**PC 16:0_20:1**

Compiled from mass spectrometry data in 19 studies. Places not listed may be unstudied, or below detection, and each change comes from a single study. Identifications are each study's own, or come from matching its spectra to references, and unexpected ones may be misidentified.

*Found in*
* blood plasma (Homo sapiens); 4 studies
* bone marrow-derived macrophages (Mus musculus); 2 studies
* liver (Mus musculus); 2 studies
* tongue (Homo sapiens); 1 study
* dedifferentiated liposarcoma cells (Homo sapiens); 1 study
* blood serum (Homo sapiens); 1 study
* MCF-7 cells (Homo sapiens); 1 study
* T-47D cells (Homo sapiens); 1 study
* A549 cells (Homo sapiens); 1 study
* Hep3B cells (Homo sapiens); 1 study
* blood plasma (Mus musculus); 1 study
* bone marrow myeloid cells (Mus musculus); 1 study
* brain (Mus musculus); 1 study
* cultured cells (Mycoplasma mycoides); 1 study
* spleen (Myotis lucifugus); 1 study
* spleen (Myotis lucifugus with Pseudogymnoascus destructans); 1 study
* white adipose tissue (Myotis lucifugus); 1 study

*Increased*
* bone marrow-derived macrophages from male C57BL/6J mice; TLR2 ligand (48 h) vs untreated: 2.3x (n=4)
* bone marrow-derived macrophages from male C57BL/6J mice; TLR3 ligand (48 h) vs untreated: 3.3x (n=4)
* bone marrow-derived macrophages from male C57BL/6J mice; TLR4 ligand (48 h) vs untreated: 3x (n=4)
* bone marrow-derived macrophages from male C57BL/6J mice; TLR7 ligand (48 h) vs untreated: 3.8x (n=4); this study has 4 more such comparisons
* bone marrow-derived macrophages differentiated in culture from C57BL/6J mice; TLR3 ligand (24 h) vs untreated: 2x (n=4)
* bone marrow-derived macrophages differentiated in culture from C57BL/6J mice; TLR4 ligand (24 h) vs untreated: 1.9x (n=4)
* bone marrow-derived macrophages differentiated in culture from C57BL/6J mice; TLR2 ligand (48 h) vs untreated: 1.9x (n=4)
* bone marrow-derived macrophages differentiated in culture from C57BL/6J mice; TLR3 ligand (48 h) vs untreated: 2.2x (n=4); this study has 3 more such comparisons
* bone marrow-derived macrophages from C57BL/6J mice; TLR2 ligand (48 h) vs untreated, wild type: 2.3x (n=4)
* bone marrow-derived macrophages from C57BL/6J mice; TLR3 ligand (48 h) vs untreated, wild type: 2.8x (n=3)
* bone marrow-derived macrophages from C57BL/6J mice; TLR4 ligand (48 h) vs untreated, wild type: 2.7x (n=4)
* bone marrow-derived macrophages from C57BL/6J mice; TLR2 ligand (48 h) vs untreated, TRIF knockout: 2.1x (n=4); this study has 2 more such comparisons
* bone marrow-derived macrophages from C57BL/6J mice; TLR2 ligand (48 h) vs untreated: 2.2x (n=4)
* bone marrow-derived macrophages from C57BL/6J mice; TLR3 ligand (48 h) vs untreated: 2.9x (n=4)
* bone marrow-derived macrophages from C57BL/6J mice; TLR4 ligand (48 h) vs untreated: 3.1x (n=4)
* bone marrow-derived macrophages from C57BL/6J mice; TLR7 ligand (48 h) vs untreated: 3x (n=4); this study has 2 more such comparisons
* bone marrow-derived macrophages from C57BL/6J mice, wild-type; TLR3 ligand vs untreated: 2.2x (n=4)
* bone marrow-derived macrophages from C57BL/6J mice, wild-type; TLR4 ligand vs untreated: 2.5x (n=4)
* bone marrow-derived macrophages from C57BL/6J mice, wild-type; TLR4 ligand plus interferon-gamma vs untreated: 2.3x (n=4)
* bone marrow-derived macrophages from C57BL/6J mice, IFNAR knockout; interferon-gamma vs untreated, in IFNAR knockout cells: 1.5x (n=4)
* bone marrow-derived macrophages from C57BL/6J mice, IFNAR knockout; TLR4 ligand vs untreated, in IFNAR knockout cells: 1.9x (n=4)
* tongue epithelial tissue of oral cancer patients; oral squamous cell carcinoma vs healthy contralateral tongue tissue: 2.3x (n=10)

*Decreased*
* human MCF-7 breast cancer cells; giredestrant (7 days) vs DMSO: 1.6x (n=4)
* human MCF-7 breast cancer cells; giredestrant (14 days) vs DMSO: 2.3x (n=4)
* human MCF-7 breast cancer cells; giredestrant (1 nM, 7 days) vs DMSO: 1.7x (n=4)
* human MCF-7 breast cancer cells; giredestrant plus palbociclib (7 days) vs DMSO: 1.5x (n=4)
* human T-47D breast cancer cells; giredestrant (1 nM, 7 days) vs DMSO: 1.6x (n=4)
* human T-47D breast cancer cells; giredestrant plus palbociclib (7 days) vs DMSO: 2.5x (n=4)